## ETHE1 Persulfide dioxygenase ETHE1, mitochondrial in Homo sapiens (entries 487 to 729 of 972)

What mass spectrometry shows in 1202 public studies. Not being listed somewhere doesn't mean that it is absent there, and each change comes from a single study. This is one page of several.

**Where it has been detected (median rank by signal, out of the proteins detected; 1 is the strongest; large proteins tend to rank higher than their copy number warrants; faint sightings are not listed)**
* double-positive cells [no. 2000 of 5800 (1 study)]
* gingival crevicular fluid (Homo sapiens with microbial community) [no. 1300 of 2500 (1 study)]
* MRC-5 cells (Homo sapiens with Simian adenovirus Y25 with Severe acute respiratory syndrome coronavirus 2) [no. 2000 of 5900 (1 study)]
* SKM-1 cells [no. 2000 of 6000 (1 study)]
* white blood cells [no. 1200 of 2100 (2 studies, 300 to 2100)]
* HL-60 cells [no. 2000 of 5700 (3 studies, 1300 to 2300)]
* iPSC-derived dopaminergic neurons [no. 2500 of 8800 (1 study)]
* cardiac organoids [no. 1900 of 5200 (2 studies, 1300 to 2500)]
* trophectoderm-like cells [no. 2500 of 8600 (1 study)]
* SCC61 cells [no. 1500 of 3300 (1 study)]
* Huh1 cells [no. 2000 of 5900 (2 studies, 1600 to 2500)]
* BLM cells [no. 2300 of 7700 (1 study)]
* SW1710 cells [no. 1300 of 2500 (1 study)]
* thrombus [no. 1300 of 2300 (1 study)]
* SNU-C5 cells (Homo sapiens with Escherichia coli) [no. 2500 of 9100 (1 study)]
* HCT-15 cells [no. 2000 of 5900 (2 studies)]
* entorhinal cortex [no. 1800 of 4800 (1 study)]
* right atrial appendage [no. 1700 of 3900 (1 study)]
* occipital cortex [no. 1700 of 3800 (1 study)]
* pancreatic tumor stroma [no. 1200 of 1900 (1 study)]
* ABC-1 cells [no. 1500 of 3300 (1 study)]
* SUIT-2 cells [no. 1300 of 2300 (2 studies, 1200 to 1300)]
* RH36 cells [no. 1800 of 4300 (1 study)]
* HMy2.C1R cells [no. 2400 of 7700 (1 study)]
* synovial membrane [no. 2300 of 7000 (1 study)]
* platelets [no. 1600 of 3500 (5 studies, 960 to 2100)]
* air-liquid interface bronchial epithelial cultures (Homo sapiens with Rhinovirus C) [no. 1200 of 1900 (1 study)]
* skull [no. 1900 of 5100 (1 study)]
* interventricular septum [no. 2000 of 5400 (1 study)]
* WM239A cells [no. 2300 of 7200 (1 study)]
* dermal lymphatic endothelial cells [no. 1900 of 4600 (1 study)]
* exocrine pancreas parenchyma [no. 1400 of 2500 (1 study)]
* SU.86.86 cells [no. 2400 of 7900 (1 study)]
* glioblastoma stem cells [no. 1500 of 2900 (2 studies, 1400 to 1600)]
* brainstem organoids [no. 1500 of 3000 (1 study)]
* RT-112 cells [no. 1400 of 2600 (2 studies, 1000 to 1800)]
* induced neurons [no. 2100 of 5900 (5 studies, 1400 to 2700)]
* PNT1A cells [no. 2000 of 5300 (1 study)]
* bone marrow mesenchymal progenitor cells [no. 1600 of 3500 (1 study)]
* dermal microvascular endothelial cells [no. 2300 of 6700 (2 studies, 1300 to 3300)]
* KGN cells [no. 1800 of 4100 (3 studies, 1600 to 2200)]
* OV81.2 cells [no. 2400 of 7200 (1 study)]
* fibroblasts (Homo sapiens with Human betaherpesvirus 5) [no. 2300 of 6900 (1 study)]
* carotid artery [no. 1300 of 2200 (1 study)]
* SET-2 cells [no. 2200 of 5900 (1 study)]
* LN-229 cells [no. 1500 of 2900 (1 study)]
* MCF-7 cells [no. 2400 of 6900 (14 studies, middle half 2000 to 3600)]
* SNU-C5 cells [no. 2500 of 8000 (1 study)]
* OCI-AML3 cells [no. 2100 of 5200 (2 studies, 1800 to 2300)]
* T47D cells [no. 1700 of 3600 (5 studies, 1300 to 2300)]
* HEL cells [no. 2100 of 5500 (1 study)]
* bile duct [no. 1900 of 4600 (1 study)]
* left atrial appendage [no. 1300 of 2200 (1 study)]
* glioma stem cells [no. 2400 of 7000 (3 studies, 1400 to 4600)]
* NB4 cells [no. 2200 of 6000 (1 study)]
* SW620 cells [no. 2300 of 6700 (4 studies, 1800 to 2400)]
* Ewing sarcoma cells [no. 2500 of 7300 (1 study)]
* RKO cells [no. 2100 of 5200 (9 studies, middle half 1500 to 2800)]
* A549 cells (Homo sapiens with Influenza A virus) [no. 2400 of 7100 (4 studies, 1400 to 3500)]
* right atrium [no. 2100 of 5200 (2 studies, 1600 to 2600)]
* diffuse intrinsic pontine glioma cells [no. 1800 of 3800 (1 study)]
* NCH82 cells [no. 1500 of 2600 (1 study)]
* UPMD2 cells [no. 1600 of 3200 (1 study)]
* NBL-S cells [no. 1800 of 3900 (1 study)]
* skeletal muscle myotubes [no. 1700 of 3400 (2 studies, 1400 to 2000)]
* ovarian clear cell carcinoma cells [no. 2300 of 6100 (1 study)]
* MDA-MB-435 cells [no. 1300 of 2000 (1 study)]
* medulla oblongata [no. 1600 of 2900 (1 study)]
* Caco-2 cells (Homo sapiens with Severe acute respiratory syndrome coronavirus 2) [no. 2100 of 5100 (4 studies, 1300 to 2800)]
* SK-MEL-239 cells [no. 2000 of 4700 (1 study)]
* metastatic tumor [no. 1300 of 2100 (1 study)]
* subcutaneous adipose tissue [no. 2000 of 4800 (2 studies, 1700 to 2400)]
* cortical organoids [no. 2300 of 6100 (1 study)]
* CA1 region of hippocampus [no. 2200 of 5300 (1 study)]
* UPMM3 cells [no. 1700 of 3200 (1 study)]
* VM-Cub-1 cells [no. 1500 of 2400 (1 study)]
* renal proximal tubular epithelial cells [no. 2600 of 7500 (1 study)]
* fibroblastic foci [no. 1500 of 2700 (1 study)]
* type 2 skeletal muscle fibers [no. 1300 of 1900 (1 study)]
* pancreatic stellate cells [no. 1900 of 4200 (1 study)]
* blood [no. 1700 of 3400 (1 study)]
* H4 neuroglioma cells [no. 1800 of 3500 (1 study)]
* articular chondrocytes [no. 2600 of 7200 (1 study)]
* sonicate fluid [no. 1600 of 2700 (1 study)]
* ERα-CALUX cells [no. 2100 of 4700 (1 study)]
* hepatic progenitor cells [no. 1800 of 3400 (1 study)]
* visceral adipose tissue [no. 1400 of 2000 (2 studies, 1100 to 1700)]
* paraganglioma [no. 1800 of 3500 (1 study)]
* THP-1 cells (Homo sapiens with Semliki Forest virus) [no. 2200 of 4900 (1 study)]
* sperm [no. 2200 of 5000 (3 studies, 1900 to 2500)]
* olfactory bulb [no. 1700 of 3000 (2 studies, 1500 to 1900)]
* pelvis [no. 2300 of 5400 (1 study)]
* dentate gyrus [no. 2200 of 4900 (1 study)]
* KCNR cells [no. 2900 of 8700 (1 study)]
* OMM2.5 cells [no. 1800 of 3400 (1 study)]
* temporal lobe [no. 1900 of 3800 (1 study)]
* anus [no. 1600 of 2600 (1 study)]
* giant cell tumor of bone cells [no. 2600 of 7000 (1 study)]
* blood platelets [no. 1800 of 3200 (3 studies, 880 to 2400)]
* renal proximal tubular epithelial cells (Homo sapiens with BK polyomavirus) [no. 2700 of 7500 (1 study)]
* motor cortex [no. 1700 of 3000 (1 study)]
* iris [no. 1700 of 2800 (1 study)]
* pancreatic cancer cells [no. 2500 of 6300 (3 studies, 1600 to 3400)]
* COR-L24 cells [no. 2900 of 8500 (1 study)]
* SK-MEL-147 cells [no. 2800 of 8000 (1 study)]
* urothelial tumor cells [no. 1900 of 3700 (1 study)]
* myocardium [no. 1700 of 2800 (1 study)]
* MIA PaCa-2 cells [no. 2300 of 5200 (9 studies, middle half 2000 to 3000)]
* UT-7 cells [no. 2400 of 5900 (1 study)]
* SH-SY5Y cells [no. 2800 of 7500 (11 studies, middle half 2400 to 3200)]
* pancreatic β-like cell spheroids [no. 1600 of 2400 (1 study)]
* intrahepatic cholangiocarcinoma cell lines [no. 1700 of 2700 (1 study)]
* hippocampus [no. 2100 of 4200 (3 studies, 1800 to 2400)]
* HPNE cells [no. 2300 of 4900 (1 study)]
* Huh7 cells (Homo sapiens with Severe acute respiratory syndrome coronavirus 2) [no. 2500 of 5900 (2 studies, 1600 to 3400)]
* EBC-1 cells [no. 2300 of 5000 (2 studies, 1200 to 3500)]
* craniopharyngioma [no. 2000 of 3600 (1 study)]
* meninges [no. 1700 of 2800 (2 studies, 1300 to 2100)]
* embryonic stem cells [no. 2800 of 7200 (5 studies, 1900 to 3700)]
* substantia nigra [no. 2300 of 5000 (2 studies, 1200 to 3500)]
* HAP1 cells [no. 2800 of 7100 (9 studies, middle half 2300 to 4800)]
* MUTZ-3 cells [no. 2100 of 4200 (1 study)]
* Merkel cell carcinoma xenograft tumor (Homo sapiens with Mus musculus) [no. 3400 of 11000 (1 study)]
* differentiated neurons [no. 1900 of 3200 (1 study)]
* Caco-2 cells [no. 2400 of 5200 (5 studies, 390 to 2900)]
* 2102Ep cells [no. 1900 of 3200 (1 study)]
* HEL92.1.7 cells [no. 2600 of 5800 (1 study)]
* pluripotent stem cells [no. 2500 of 5600 (1 study)]
* frontal cortex [no. 2100 of 3900 (4 studies, 1200 to 2800)]
* 22Rv1 cells [no. 2400 of 5200 (7 studies, 1300 to 4100)]
* mammary epithelial and breast cancer cell lines [no. 2200 of 4300 (1 study)]
* urothelial tumoroids [no. 2100 of 3800 (1 study)]
* soleus muscle [no. 2300 of 4700 (2 studies, 1500 to 3200)]
* MOLT-4 cells [no. 2500 of 5600 (2 studies, 2500 to 2600)]
* iPSC-derived cortical neurons [no. 2500 of 5500 (2 studies, 1900 to 3100)]
* MDA-MB-415 cells [no. 2200 of 4000 (1 study)]
* pluripotent stem cell-derived neurons [no. 2200 of 4100 (1 study)]
* neural progenitor cells [no. 2900 of 7300 (3 studies, 1800 to 4200)]
* prefrontal cortex [no. 3200 of 8500 (1 study)]
* kidney organoids [no. 2100 of 3800 (2 studies, 1900 to 2400)]
* NIH:OVCAR-3 cells [no. 2400 of 4900 (1 study)]
* cerebellum [no. 2000 of 3500 (4 studies, 1300 to 2600)]
* 143B cells [no. 2300 of 4500 (1 study)]
* cartilage chondrocytes [no. 1900 of 3100 (1 study)]
* parietal cortex [no. 2100 of 3700 (1 study)]
* SQ20B cells [no. 2000 of 3200 (1 study)]
* teratoma [no. 2000 of 3400 (1 study)]
* SNU-423 cells [no. 2900 of 6600 (1 study)]
* induced pluripotent stem cells [no. 3200 of 7900 (11 studies, middle half 2300 to 4100)]
* Caki-1 cells [no. 1900 of 2800 (2 studies, 1500 to 2200)]
* UPMM2 cells [no. 2000 of 3000 (1 study)]
* HEK293T cells [no. 3000 of 7000 (21 studies, middle half 2200 to 3800)]
* melanoma tumor [no. 1900 of 2700 (1 study)]
* LP-1 cells [no. 3200 of 8100 (1 study)]
* MAST109 cells [no. 3400 of 8700 (1 study)]
* A549-ACE2 cells (Homo sapiens with Severe acute respiratory syndrome coronavirus 2) [no. 2700 of 5700 (3 studies, 1200 to 3400)]
* NCI-H660 cells [no. 3500 of 9500 (1 study)]
* osteoblasts [no. 3000 of 7100 (1 study)]
* AC16 cells (Homo sapiens with Severe acute respiratory syndrome coronavirus 2) [no. 2400 of 4400 (1 study)]
* QBI-293 cells [no. 3000 of 7000 (1 study)]
* muscle-tendon tissue [no. 2000 of 3000 (1 study)]
* NCI-H838 cells [no. 2000 of 3100 (1 study)]
* brain [no. 2400 of 4500 (4 studies, 1300 to 3200)]
* VCaP cells [no. 2900 of 6300 (2 studies, 2500 to 3200)]
* iPSC-derived podocytes [no. 2100 of 3400 (1 study)]
* SW480 and SW620 cells [no. 2200 of 3700 (1 study)]
* SEM cells [no. 3300 of 8100 (1 study)]
* SiHa cells (Homo sapiens with Human papillomavirus type 16) [no. 2300 of 3900 (1 study)]
* femoral artery [no. 2200 of 3600 (1 study)]
* Hs 578T cells [no. 2800 of 5600 (2 studies, 1900 to 3600)]
* HCC1937 cells [no. 2400 of 4100 (1 study)]
* perirhinal cortex [no. 2600 of 4900 (1 study)]
* iPSC-derived neuronal cells [no. 3300 of 7600 (1 study)]
* ECRF24 cells [no. 2100 of 3300 (1 study)]
* MCF7 and T47D cells [no. 3200 of 7400 (1 study)]
* SaOS-2 cells [no. 3100 of 7000 (1 study)]
* A549-ACE2 cells [no. 2800 of 5700 (3 studies, 1400 to 3300)]
* SK-N-SH cells [no. 2200 of 3300 (1 study)]
* skull bone marrow [no. 2500 of 4300 (1 study)]
* Ewing sarcoma xenograft tumors (Homo sapiens with Mus musculus) [no. 2800 of 5600 (1 study)]
* HFFF-TERT fibroblasts (Homo sapiens with human cytomegalovirus) [no. 2900 of 5800 (1 study)]
* adipose-derived stem cells [no. 2100 of 3100 (1 study)]
* iPSC-derived astrocytes (Homo sapiens with JC polyomavirus) [no. 3300 of 7600 (1 study)]
* K562 cells [no. 3200 of 7100 (13 studies, middle half 2800 to 3700)]
* WPMY-1 cells [no. 2100 of 3100 (1 study)]
* LNCaP AI cells [no. 3100 of 6700 (1 study)]
* HMEC-1 cells [no. 2200 of 3300 (1 study)]
* sensorimotor cortex [no. 2200 of 3200 (1 study)]
* 3D bone model [no. 2200 of 3300 (1 study)]
* HFFF-TERT fibroblasts (Homo sapiens with Human betaherpesvirus 5) [no. 3200 of 7000 (2 studies, 2900 to 3500)]
* Hep3B2.1-7 cells [no. 3100 of 6600 (1 study)]
* iPSC-derived cardiac cells [no. 3200 of 6800 (1 study)]
* myoblasts [no. 2300 of 3400 (1 study)]
* SK-N-SH cells (Homo sapiens with West Nile virus) [no. 2200 of 3200 (1 study)]
* GSC456 glioblastoma stem cells [no. 3300 of 7000 (1 study)]
* neuroepithelial stem cells [no. 2200 of 3200 (1 study)]
* AMO-1 cells [no. 2900 of 5300 (1 study)]
* BxPC-3 cells [no. 2300 of 3300 (3 studies, 1300 to 2300)]
* UM-UC-3 cells [no. 2800 of 5200 (1 study)]
* HepAD38 cells [no. 2600 of 4400 (1 study)]
* QH cells [no. 2400 of 3500 (1 study)]
* KM12L4a cells [no. 3000 of 5600 (1 study)]
* NCI-H929 cells [no. 3700 of 8500 (1 study)]
* cancer cell lines [no. 3300 of 6900 (2 studies, 2700 to 4000)]
* Ishikawa cells [no. 2900 of 5400 (2 studies, 1600 to 4200)]
* KBM-7 cells [no. 3600 of 7500 (1 study)]
* 1BR3-hTERT cells [no. 3500 of 7400 (1 study)]
* premotor cortex [no. 2500 of 3700 (1 study)]
* anterior lens capsule [no. 3000 of 5500 (1 study)]
* mammary xenograft tumor (Homo sapiens with Mus musculus) [no. 3800 of 8100 (1 study)]
* WaGa cells (Homo sapiens with Merkel cell polyomavirus) [no. 2600 of 4000 (1 study)]
* Huh7 cells (Homo sapiens with SARS coronavirus) [no. 3400 of 6500 (1 study)]
* HEK293 cells [no. 3600 of 7100 (24 studies, middle half 2900 to 4400)]
* A-498 cells [no. 3600 of 7400 (1 study)]
* NALM-6 cells [no. 3900 of 8100 (1 study)]
* HCCLM3 cells [no. 3300 of 5800 (1 study)]
* naive pluripotent stem cells [no. 2800 of 4300 (1 study)]
* midbrain organoids [no. 3400 of 6300 (1 study)]
* 293T cells (Homo sapiens with Severe acute respiratory syndrome coronavirus 2) [no. 3700 of 7600 (1 study)]
* 293T cells [no. 3800 of 7600 (1 study)]
* iPSC-derived neural cells [no. 4000 of 8300 (1 study)]
* HEK293A cells [no. 2900 of 4400 (1 study)]
* Mast97 cells [no. 4100 of 8700 (1 study)]
* cervical squamous cell carcinoma cells [no. 3500 of 6300 (1 study)]
* BT-549 cells [no. 3500 of 6100 (2 studies, 2700 to 4400)]
* A549 cells (Homo sapiens with Simian adenovirus Y25 with Severe acute respiratory syndrome coronavirus 2) [no. 3700 of 6400 (1 study)]
* Flp-In T-REx 293 cells [no. 4200 of 8300 (1 study)]
* Panc-1 cells [no. 3900 of 7200 (4 studies, 3300 to 4800)]
* lentoid bodies [no. 4300 of 8700 (1 study)]
* cultured breast cell line [no. 4000 of 6900 (1 study)]
* iPSC-derived retinal pigment epithelium [no. 4300 of 7600 (1 study)]
* pelvis bone marrow [no. 3700 of 5500 (1 study)]
* vertebra bone marrow [no. 3700 of 5400 (1 study)]
* RCC4 cells [no. 4000 of 6300 (1 study)]
* tumor pericytes [no. 3800 of 5600 (1 study)]
* MDA-MB-231-LM2 cells [no. 3900 of 5600 (1 study)]
* Huh7 cells (Homo sapiens with MERS coronavirus) [no. 4300 of 6900 (1 study)]
* JJN-3 cells [no. 4800 of 8400 (1 study)]
* HaCaT cells (Homo sapiens with Human alphaherpesvirus 1) [no. 4000 of 5800 (1 study)]
* NCI-H1975 cells [no. 4700 of 7900 (1 study)]
* MEL202 R625G-DEG cells [no. 4700 of 7900 (1 study)]
* Flp-In 293 cells [no. 4700 of 7700 (1 study)]
* D283 Med cells [no. 5200 of 9600 (1 study)]